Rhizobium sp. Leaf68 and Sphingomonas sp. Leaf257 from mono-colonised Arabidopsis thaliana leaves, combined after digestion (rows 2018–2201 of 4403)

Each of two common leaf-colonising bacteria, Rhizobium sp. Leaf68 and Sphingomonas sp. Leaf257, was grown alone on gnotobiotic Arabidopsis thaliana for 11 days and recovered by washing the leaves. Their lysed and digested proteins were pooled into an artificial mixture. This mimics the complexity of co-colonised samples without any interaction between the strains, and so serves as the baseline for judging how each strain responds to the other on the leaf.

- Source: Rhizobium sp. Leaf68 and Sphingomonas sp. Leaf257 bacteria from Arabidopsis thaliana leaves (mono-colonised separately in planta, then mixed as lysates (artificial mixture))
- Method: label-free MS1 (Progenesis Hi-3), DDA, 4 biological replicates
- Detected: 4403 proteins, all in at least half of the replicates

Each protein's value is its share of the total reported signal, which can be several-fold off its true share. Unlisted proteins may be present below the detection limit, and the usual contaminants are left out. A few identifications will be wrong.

2018. Cell division protein BolA (1736309.3.peg.860) from Sphingomonas sp. Leaf257 [41 ppm]
2019. hypothetical protein (1736309.3.peg.1082) from Sphingomonas sp. Leaf257 [41 ppm]
2020. Uncharacterized protein Atu0170, clustered with phosphonate utilization (1736231.3.peg.3225) from Rhizobium sp. Leaf68 [41 ppm]
2021. Biotin synthase (EC 2.8.1.6) (1736231.3.peg.729) from Rhizobium sp. Leaf68 [41 ppm]
2022. Exodeoxyribonuclease III (EC 3.1.11.2) (1736309.3.peg.3896) from Sphingomonas sp. Leaf257 [41 ppm]
2023. Nucleoside 5-triphosphatase RdgB (dHAPTP, dITP, XTP-specific) (EC 3.6.1.66) (1736231.3.peg.3059) from Rhizobium sp. Leaf68 [41 ppm]
2024. hypothetical protein (1736309.3.peg.225) from Sphingomonas sp. Leaf257 [40 ppm]
2025. Apolipoprotein N-acyltransferase / Copper homeostasis protein CutE (1736309.3.peg.3070) from Sphingomonas sp. Leaf257 [40 ppm]
2026. Sensor histidine kinase PrrB (RegB) (EC 2.7.3.-) (1736309.3.peg.2434) from Sphingomonas sp. Leaf257 [40 ppm]
2027. Cell division organizing protein PopZ (1736309.3.peg.4241) from Sphingomonas sp. Leaf257 [40 ppm]
2028. Ubiquinol-cytochrome C reductase, cytochrome B subunit (EC 1.10.2.2) (1736309.3.peg.729) from Sphingomonas sp. Leaf257 [40 ppm]
2029. UDP-N-acetylmuramoyl-dipeptide--2,6-diaminopimelate ligase (EC 6.3.2.13) (1736309.3.peg.1875) from Sphingomonas sp. Leaf257 [40 ppm]
2030. Thiol peroxidase, Bcp-type (EC 1.11.1.15) (1736309.3.peg.1840) from Sphingomonas sp. Leaf257 [40 ppm]
2031. probable DNA repair exonuclease (1736309.3.peg.3158) from Sphingomonas sp. Leaf257 [40 ppm]
2032. Inner membrane protein translocase and chaperone YidC, long form (1736231.3.peg.4638) from Rhizobium sp. Leaf68 [40 ppm]
2033. hypothetical protein (1736309.3.peg.2205) from Sphingomonas sp. Leaf257 [40 ppm]
2034. ABC transporter, substrate-binding protein (cluster 10, nitrate/sulfonate/bicarbonate) (1736231.3.peg.2877) from Rhizobium sp. Leaf68 [40 ppm]
2035. TonB-dependent receptor (1736309.3.peg.2176) from Sphingomonas sp. Leaf257 [40 ppm]
2036. Lipid A export permease/ATP-binding protein MsbA (1736231.3.peg.3100) from Rhizobium sp. Leaf68 [40 ppm]
2037. Ornithine carbamoyltransferase (EC 2.1.3.3) (1736231.3.peg.4538) from Rhizobium sp. Leaf68 [40 ppm]
2038. Sulfide:quinone oxidoreductase, Type II (1736309.3.peg.1226) from Sphingomonas sp. Leaf257 [40 ppm]
2039. ATP-dependent RNA helicase Atu1833 (1736231.3.peg.2462) from Rhizobium sp. Leaf68 [40 ppm]
2040. Glycosyltransferase (1736309.3.peg.1769) from Sphingomonas sp. Leaf257 [40 ppm]
2041. Uncharacterized protein CC_3061 (1736309.3.peg.2708) from Sphingomonas sp. Leaf257 [40 ppm]
2042. Urocanate hydratase (EC 4.2.1.49) (1736231.3.peg.3218) from Rhizobium sp. Leaf68 [40 ppm]
2043. Soluble pyridine nucleotide transhydrogenase (EC 1.6.1.1) (1736231.3.peg.301) from Rhizobium sp. Leaf68 [40 ppm]
2044. hypothetical protein (1736231.3.peg.3345) from Rhizobium sp. Leaf68 [40 ppm]
2045. hypothetical protein (1736309.3.peg.1114) from Sphingomonas sp. Leaf257 [40 ppm]
2046. hypothetical protein (1736231.3.peg.2282) from Rhizobium sp. Leaf68 [40 ppm]
2047. Mobile element protein (1736309.3.peg.1240) from Sphingomonas sp. Leaf257 [40 ppm]
2048. DNA mismatch repair protein MutS (1736309.3.peg.1495) from Sphingomonas sp. Leaf257 [40 ppm]
2049. hypothetical protein (1736309.3.peg.494) from Sphingomonas sp. Leaf257 [39 ppm]
2050. FMN reductase (NADH) RutF (EC 1.5.1.42) (1736231.3.peg.3420) from Rhizobium sp. Leaf68 [39 ppm]
2051. Long-chain-fatty-acid--CoA ligase (EC 6.2.1.3) (1736309.3.peg.1649) from Sphingomonas sp. Leaf257 [39 ppm]
2052. Glucose-methanol-choline (GMC) oxidoreductase:NAD binding site (1736309.3.peg.2541) from Sphingomonas sp. Leaf257 [39 ppm]
2053. Hydroxypyruvate isomerase (EC 5.3.1.22) (1736309.3.peg.116) from Sphingomonas sp. Leaf257 [39 ppm]
2054. DNA repair protein RecN (1736231.3.peg.1975) from Rhizobium sp. Leaf68 [39 ppm]
2055. 1736309.3.peg.1604 from Sphingomonas sp. Leaf257 [39 ppm]
2056. Pyridoxamine 5'-phosphate oxidase (EC 1.4.3.5) (1736231.3.peg.900) from Rhizobium sp. Leaf68 [39 ppm]
2057. hypothetical protein (1736309.3.peg.2705) from Sphingomonas sp. Leaf257 [39 ppm]
2058. Alanine racemase (EC 5.1.1.1) (1736309.3.peg.3190) from Sphingomonas sp. Leaf257 [39 ppm]
2059. Glutamate 5-kinase (EC 2.7.2.11) / RNA-binding C-terminal domain PUA (1736231.3.peg.3823) from Rhizobium sp. Leaf68 [39 ppm]
2060. tRNA (cytidine(32)/uridine(32)-2'-O)-methyltransferase (EC 2.1.1.200) (1736231.3.peg.2153) from Rhizobium sp. Leaf68 [39 ppm]
2061. hypothetical protein (1736231.3.peg.4572) from Rhizobium sp. Leaf68 [39 ppm]
2062. Multidomain signal transduction protein including CheB-like methylesterase, CheR-like methyltransferase and BaeS-like histidine kinase (1736309.3.peg.4247) from Sphingomonas sp. Leaf257 [39 ppm]
2063. hypothetical protein (1736309.3.peg.342) from Sphingomonas sp. Leaf257 [39 ppm]
2064. Amino acid regulated cytosolic protein (1736231.3.peg.320) from Rhizobium sp. Leaf68 [39 ppm]
2065. hypothetical protein (1736231.3.peg.1422) from Rhizobium sp. Leaf68 [39 ppm]
2066. Iron-sulfur cluster assembly protein SufD (1736309.3.peg.151) from Sphingomonas sp. Leaf257 [39 ppm]
2067. Precorrin-4 C(11)-methyltransferase (EC 2.1.1.133) (1736231.3.peg.3863) from Rhizobium sp. Leaf68 [39 ppm]
2068. ABC transporter, substrate-binding protein (cluster 2, ribose/xylose/arabinose/galactose) (1736231.3.peg.4206) from Rhizobium sp. Leaf68 [39 ppm]
2069. Copper resistance protein B (1736309.3.peg.806) from Sphingomonas sp. Leaf257 [38 ppm]
2070. 1736231.3.peg.178 from Rhizobium sp. Leaf68 [38 ppm]
2071. hypothetical protein (1736231.3.peg.743) from Rhizobium sp. Leaf68 [38 ppm]
2072. ABC-type antimicrobial peptide transport system, ATPase component (1736309.3.peg.2555) from Sphingomonas sp. Leaf257 [38 ppm]
2073. hypothetical protein (1736309.3.peg.1534) from Sphingomonas sp. Leaf257 [38 ppm]
2074. T6SS component TssM (IcmF/VasK) (1736231.3.peg.2910) from Rhizobium sp. Leaf68 [38 ppm]
2075. Nicotinamidase (EC 3.5.1.19) (1736231.3.peg.1995) from Rhizobium sp. Leaf68 [38 ppm]
2076. Acetylspermidine deacetylase (EC 3.5.1.48) (1736231.3.peg.913) from Rhizobium sp. Leaf68 [38 ppm]
2077. hypothetical protein (1736309.3.peg.2645) from Sphingomonas sp. Leaf257 [38 ppm]
2078. Aliphatic sulfonate monooxygenase family, FMNH2- or F420-dependent (1736231.3.peg.3972) from Rhizobium sp. Leaf68 [38 ppm]
2079. Ribose-5-phosphate isomerase A (EC 5.3.1.6) (1736231.3.peg.288) from Rhizobium sp. Leaf68 [38 ppm]
2080. Excinuclease ABC subunit B (1736309.3.peg.3288) from Sphingomonas sp. Leaf257 [38 ppm]
2081. Glutathione S-transferase family protein (1736309.3.peg.1031) from Sphingomonas sp. Leaf257 [38 ppm]
2082. Homogentisate 1,2-dioxygenase (EC 1.13.11.5) (1736309.3.peg.2510) from Sphingomonas sp. Leaf257 [38 ppm]
2083. NifU domain protein (1736309.3.peg.3086) from Sphingomonas sp. Leaf257 [38 ppm]
2084. Gene Transfer Agent tail tape measure (1736309.3.peg.558) from Sphingomonas sp. Leaf257 [38 ppm]
2085. dTDP-4-dehydrorhamnose 3,5-epimerase (EC 5.1.3.13) (1736309.3.peg.2215) from Sphingomonas sp. Leaf257 [38 ppm]
2086. VgrG protein (1736231.3.peg.2925) from Rhizobium sp. Leaf68 [38 ppm]
2087. hypothetical protein (1736309.3.peg.2106) from Sphingomonas sp. Leaf257 [38 ppm]
2088. Protein secretion chaperonin CsaA (1736231.3.peg.1836) from Rhizobium sp. Leaf68 [38 ppm]
2089. FMN-dependent NADH-azoreductase (EC 1.7.1.6) (1736231.3.peg.512) from Rhizobium sp. Leaf68 [37 ppm]
2090. Uncharacterized protein, similar to the N-terminal domain of Lon protease (1736309.3.peg.3972) from Sphingomonas sp. Leaf257 [37 ppm]
2091. Glycyl-tRNA synthetase beta chain (EC 6.1.1.14) (1736231.3.peg.941) from Rhizobium sp. Leaf68 [37 ppm]
2092. Glutaryl-CoA dehydrogenase (EC 1.3.8.6) (1736309.3.peg.4099) from Sphingomonas sp. Leaf257 [37 ppm]
2093. IncF plasmid conjugative transfer DNA-nicking and unwinding protein TraI (1736309.3.peg.2156) from Sphingomonas sp. Leaf257 [37 ppm]
2094. tRNA (cytidine(32)/uridine(32)-2'-O)-methyltransferase (EC 2.1.1.200) (1736309.3.peg.848) from Sphingomonas sp. Leaf257 [37 ppm]
2095. hypothetical protein (1736309.3.peg.1960) from Sphingomonas sp. Leaf257 [37 ppm]
2096. hypothetical protein (1736309.3.peg.1072) from Sphingomonas sp. Leaf257 [37 ppm]
2097. hypothetical protein (1736309.3.peg.3159) from Sphingomonas sp. Leaf257 [37 ppm]
2098. Lysine decarboxylase family (1736309.3.peg.2820) from Sphingomonas sp. Leaf257 [37 ppm]
2099. Polygalacturonase (EC 3.2.1.15) (1736231.3.peg.491) from Rhizobium sp. Leaf68 [37 ppm]
2100. D-amino acid dehydrogenase (EC 1.4.99.6) (1736231.3.peg.3092) from Rhizobium sp. Leaf68 [37 ppm]
2101. Cephalosporin hydroxylase (1736231.3.peg.4081) from Rhizobium sp. Leaf68 [37 ppm]
2102. hypothetical protein (1736231.3.peg.1485) from Rhizobium sp. Leaf68 [37 ppm]
2103. Propionyl-CoA carboxylase biotin-containing subunit (EC 6.4.1.3) (1736309.3.peg.3040) from Sphingomonas sp. Leaf257 [37 ppm]
2104. hypothetical protein (1736231.3.peg.1616) from Rhizobium sp. Leaf68 [37 ppm]
2105. ParA-like protein (1736309.3.peg.1883) from Sphingomonas sp. Leaf257 [37 ppm]
2106. hypothetical protein (1736309.3.peg.1483) from Sphingomonas sp. Leaf257 [37 ppm]
2107. hypothetical protein (1736309.3.peg.3099) from Sphingomonas sp. Leaf257 [37 ppm]
2108. Mobile element protein (1736231.3.peg.3612) from Rhizobium sp. Leaf68 [37 ppm]
2109. Possible abortive infection phage resistance protein (1736231.3.peg.851) from Rhizobium sp. Leaf68 [37 ppm]
2110. MotB-like protein Atu3746 (1736231.3.peg.1499) from Rhizobium sp. Leaf68 [36 ppm]
2111. hypothetical protein (1736309.3.peg.4298) from Sphingomonas sp. Leaf257 [36 ppm]
2112. 3-dehydroquinate synthase (EC 4.2.3.4) (1736309.3.peg.3355) from Sphingomonas sp. Leaf257 [36 ppm]
2113. Protein containing domains DUF404, DUF407 (1736231.3.peg.1697) from Rhizobium sp. Leaf68 [36 ppm]
2114. RNase adapter protein RapZ (1736309.3.peg.2347) from Sphingomonas sp. Leaf257 [36 ppm]
2115. Superoxide dismutase (1736231.3.peg.2582) from Rhizobium sp. Leaf68 [36 ppm]
2116. AAA+ ATPase superfamily protein YifB/ComM, associated with DNA recombination (1736231.3.peg.3308) from Rhizobium sp. Leaf68 [36 ppm]
2117. Short-chain dehydrogenase (1736231.3.peg.2979) from Rhizobium sp. Leaf68 [36 ppm]
2118. Magnesium and cobalt transport protein CorA (1736309.3.peg.969) from Sphingomonas sp. Leaf257 [36 ppm]
2119. 16S rRNA processing protein RimM (1736309.3.peg.1681) from Sphingomonas sp. Leaf257 [36 ppm]
2120. hypothetical protein (1736309.3.peg.884) from Sphingomonas sp. Leaf257 [36 ppm]
2121. Ferric iron ABC transporter, iron-binding protein (1736231.3.peg.3253) from Rhizobium sp. Leaf68 [36 ppm]
2122. Thioredoxin reductase (EC 1.8.1.9) (1736309.3.peg.1680) from Sphingomonas sp. Leaf257 [36 ppm]
2123. Thiazole synthase (EC 2.8.1.10) (1736231.3.peg.3634) from Rhizobium sp. Leaf68 [36 ppm]
2124. Sensory box histidine kinase/response regulator (1736231.3.peg.3191) from Rhizobium sp. Leaf68 [36 ppm]
2125. DNA ligase (NAD(+)) (EC 6.5.1.2) (1736231.3.peg.1979) from Rhizobium sp. Leaf68 [36 ppm]
2126. Periplasmic aromatic aldehyde oxidoreductase, FAD binding subunit YagS (1736309.3.peg.4205) from Sphingomonas sp. Leaf257 [36 ppm]
2127. Holo-[acyl-carrier-protein] synthase (EC 2.7.8.7) (1736231.3.peg.622) from Rhizobium sp. Leaf68 [36 ppm]
2128. Possible hydrolase or acyltransferase RutD in novel pyrimidine catabolism pathway (1736231.3.peg.3261) from Rhizobium sp. Leaf68 [36 ppm]
2129. hypothetical protein (1736231.3.peg.1432) from Rhizobium sp. Leaf68 [36 ppm]
2130. Ribosome-binding factor A (1736309.3.peg.989) from Sphingomonas sp. Leaf257 [36 ppm]
2131. 2-hydroxymuconic semialdehyde hydrolase (EC 3.7.1.9) (1736309.3.peg.3202) from Sphingomonas sp. Leaf257 [35 ppm]
2132. FIG056333: sensor (1736309.3.peg.3627) from Sphingomonas sp. Leaf257 [35 ppm]
2133. Diaminopimelate epimerase (EC 5.1.1.7) (1736309.3.peg.2773) from Sphingomonas sp. Leaf257 [35 ppm]
2134. Histidine ABC transporter, substrate-binding protein (1736231.3.peg.3246) from Rhizobium sp. Leaf68 [35 ppm]
2135. 4-hydroxy-tetrahydrodipicolinate reductase (EC 1.17.1.8) (1736231.3.peg.3101) from Rhizobium sp. Leaf68 [35 ppm]
2136. Two-component transcriptional response regulator SMc02366, LuxR family (1736231.3.peg.703) from Rhizobium sp. Leaf68 [35 ppm]
2137. Eukaryotic translation initiation factor 3 subunit 10 (1736309.3.peg.3782) from Sphingomonas sp. Leaf257 [35 ppm]
2138. hypothetical protein (1736309.3.peg.3706) from Sphingomonas sp. Leaf257 [35 ppm]
2139. Phosphomannomutase (EC 5.4.2.8) (1736309.3.peg.366) from Sphingomonas sp. Leaf257 [35 ppm]
2140. Cytochrome O ubiquinol oxidase subunit II (EC 1.10.3.-) (1736231.3.peg.3075) from Rhizobium sp. Leaf68 [35 ppm]
2141. DnaJ homolog (1736231.3.peg.2058) from Rhizobium sp. Leaf68 [35 ppm]
2142. Murein endolytic transglycosylase MltG (1736231.3.peg.557) from Rhizobium sp. Leaf68 [35 ppm]
2143. Mg/Co/Ni transporter MgtE, CBS domain-containing (1736309.3.peg.3396) from Sphingomonas sp. Leaf257 [35 ppm]
2144. Ribonucleotide reductase transcriptional regulator NrdR (1736309.3.peg.850) from Sphingomonas sp. Leaf257 [35 ppm]
2145. Plasmid replication protein RepB (1736231.3.peg.3398) from Rhizobium sp. Leaf68 [35 ppm]
2146. Glutathione S-transferase (EC 2.5.1.18) (1736231.3.peg.2150) from Rhizobium sp. Leaf68 [35 ppm]
2147. Ribonucleotide reductase of class Ia (aerobic), beta subunit (EC 1.17.4.1) (1736309.3.peg.3143) from Sphingomonas sp. Leaf257 [35 ppm]
2148. Plasmid replication protein RepA (1736231.3.peg.3399) from Rhizobium sp. Leaf68 [35 ppm]
2149. Cys-tRNA(Pro) deacylase YbaK (1736231.3.peg.3433) from Rhizobium sp. Leaf68 [35 ppm]
2150. Oxidoreductase, short-chain dehydrogenase/reductase family (1736231.3.peg.688) from Rhizobium sp. Leaf68 [35 ppm]
2151. Choline-sulfatase (EC 3.1.6.6) (1736231.3.peg.2707) from Rhizobium sp. Leaf68 [35 ppm]
2152. Organic hydroperoxide resistance protein (1736309.3.peg.3765) from Sphingomonas sp. Leaf257 [35 ppm]
2153. Ornithine cyclodeaminase (EC 4.3.1.12) (1736231.3.peg.3954) from Rhizobium sp. Leaf68 [35 ppm]
2154. D-galactose 1-dehydrogenase (EC 1.1.1.48) (1736309.3.peg.1762) from Sphingomonas sp. Leaf257 [35 ppm]
2155. DNA gyrase subunit A (EC 5.99.1.3) (1736231.3.peg.110) from Rhizobium sp. Leaf68 [35 ppm]
2156. hypothetical protein (1736309.3.peg.1227) from Sphingomonas sp. Leaf257 [35 ppm]
2157. Msl0146 protein (1736231.3.peg.1850) from Rhizobium sp. Leaf68 [35 ppm]
2158. Homoserine O-succinyltransferase (EC 2.3.1.46) (1736231.3.peg.3777) from Rhizobium sp. Leaf68 [35 ppm]
2159. RNA polymerase sigma factor RpoH (1736231.3.peg.1591) from Rhizobium sp. Leaf68 [35 ppm]
2160. LemA protein (1736231.3.peg.944) from Rhizobium sp. Leaf68 [35 ppm]
2161. Gfa-like protein (1736231.3.peg.1007) from Rhizobium sp. Leaf68 [35 ppm]
2162. Transcriptional regulator, AraC family (1736231.3.peg.3387) from Rhizobium sp. Leaf68 [34 ppm]
2163. Formyltetrahydrofolate deformylase (EC 3.5.1.10) (1736231.3.peg.1575) from Rhizobium sp. Leaf68 [34 ppm]
2164. Holliday junction ATP-dependent DNA helicase RuvB (EC 3.6.4.12) (1736309.3.peg.3282) from Sphingomonas sp. Leaf257 [34 ppm]
2165. hypothetical protein (1736309.3.peg.1095) from Sphingomonas sp. Leaf257 [34 ppm]
2166. putative secreted protein (1736231.3.peg.2119) from Rhizobium sp. Leaf68 [34 ppm]
2167. Glycerophosphoryl diester phosphodiesterase (EC 3.1.4.46) (1736231.3.peg.2175) from Rhizobium sp. Leaf68 [34 ppm]
2168. Histidinol-phosphatase [alternative form] (EC 3.1.3.15) (1736231.3.peg.1443) from Rhizobium sp. Leaf68 [34 ppm]
2169. Putative oxidoreductase (1736231.3.peg.4262) from Rhizobium sp. Leaf68 [34 ppm]
2170. TRAP-type C4-dicarboxylate transport system, periplasmic component (1736231.3.peg.3425) from Rhizobium sp. Leaf68 [34 ppm]
2171. Guanosine-3',5'-bis(diphosphate) 3'-pyrophosphohydrolase (EC 3.1.7.2) / GTP pyrophosphokinase (EC 2.7.6.5), (p)ppGpp synthetase II (1736309.3.peg.980) from Sphingomonas sp. Leaf257 [34 ppm]
2172. Phosphotransferase involved in threonylcarbamoyladenosine t(6)A37 formation in tRNA (1736309.3.peg.3625) from Sphingomonas sp. Leaf257 [34 ppm]
2173. Bacteriophage FIG00465642: hypothetical protein (1736231.3.peg.1398) from Rhizobium sp. Leaf68 [34 ppm]
2174. Similar to eukaryotic Peptidyl prolyl 4-hydroxylase, alpha subunit (EC 1.14.11.2) (1736309.3.peg.169) from Sphingomonas sp. Leaf257 [34 ppm]
2175. ABC transporter, ATP-binding protein (cluster 5, nickel/peptides/opines) (1736231.3.peg.3369) from Rhizobium sp. Leaf68 [34 ppm]
2176. Programmed cell death toxin PemK (1736231.3.peg.1353) from Rhizobium sp. Leaf68 [34 ppm]
2177. WD40 repeat domain-containing protein (1736231.3.peg.1307) from Rhizobium sp. Leaf68 [34 ppm]
2178. Nucleoside 5-triphosphatase RdgB (dHAPTP, dITP, XTP-specific) (EC 3.6.1.66) (1736309.3.peg.1400) from Sphingomonas sp. Leaf257 [34 ppm]
2179. hypothetical protein (1736231.3.peg.2677) from Rhizobium sp. Leaf68 [34 ppm]
2180. Dna binding response regulator PrrA (RegA) (1736231.3.peg.3951) from Rhizobium sp. Leaf68 [34 ppm]
2181. Cytidylate kinase (EC 2.7.4.25) (1736309.3.peg.4156) from Sphingomonas sp. Leaf257 [34 ppm]
2182. alpha-L-arabinofuranosidase (EC 3.2.1.55) (1736309.3.peg.3937) from Sphingomonas sp. Leaf257 [34 ppm]
2183. Maleylacetoacetate isomerase (EC 5.2.1.2) @ Glutathione S-transferase (1736231.3.peg.820) from Rhizobium sp. Leaf68 [34 ppm]
2184. Efflux ABC transporter, permease/ATP-binding protein (1736309.3.peg.1980) from Sphingomonas sp. Leaf257 [33 ppm]
2185. Flavodoxin reductases (ferredoxin-NADPH reductases) family 1 (1736231.3.peg.928) from Rhizobium sp. Leaf68 [33 ppm]
2186. Efflux ABC transporter, permease/ATP-binding protein Atu2242 (1736231.3.peg.1801) from Rhizobium sp. Leaf68 [33 ppm]
2187. Formyltetrahydrofolate deformylase (EC 3.5.1.10) (1736309.3.peg.1829) from Sphingomonas sp. Leaf257 [33 ppm]
2188. Signal recognition particle receptor FtsY (1736309.3.peg.1687) from Sphingomonas sp. Leaf257 [33 ppm]
2189. Microsomal dipeptidase (EC 3.4.13.19) (1736231.3.peg.3373) from Rhizobium sp. Leaf68 [33 ppm]
2190. Luciferase-like monooxygenase YhbW (1736309.3.peg.516) from Sphingomonas sp. Leaf257 [33 ppm]
2191. hypothetical protein (1736309.3.peg.119) from Sphingomonas sp. Leaf257 [33 ppm]
2192. hypothetical protein (1736309.3.peg.2082) from Sphingomonas sp. Leaf257 [33 ppm]
2193. Hypothetical protein in cluster with mesaconyl-CoA hydratase (1736231.3.peg.3815) from Rhizobium sp. Leaf68 [33 ppm]
2194. ATP-dependent Clp protease adaptor protein ClpS (1736231.3.peg.97) from Rhizobium sp. Leaf68 [33 ppm]
2195. Type I secretion outer membrane protein, TolC family (1736309.3.peg.4242) from Sphingomonas sp. Leaf257 [33 ppm]
2196. hypothetical protein (1736309.3.peg.2942) from Sphingomonas sp. Leaf257 [33 ppm]
2197. Cytochrome oxidase biogenesis protein Surf1, facilitates heme A insertion (1736309.3.peg.2435) from Sphingomonas sp. Leaf257 [33 ppm]
2198. UPF0701 protein YicC (1736231.3.peg.556) from Rhizobium sp. Leaf68 [33 ppm]
2199. Lipopolysaccharide export system permease protein LptF (1736309.3.peg.199) from Sphingomonas sp. Leaf257 [33 ppm]
2200. L-aspartate oxidase (EC 1.4.3.16) (1736309.3.peg.3849) from Sphingomonas sp. Leaf257 [33 ppm]
2201. Low-affinity inorganic phosphate transporter (1736309.3.peg.2418) from Sphingomonas sp. Leaf257 [33 ppm]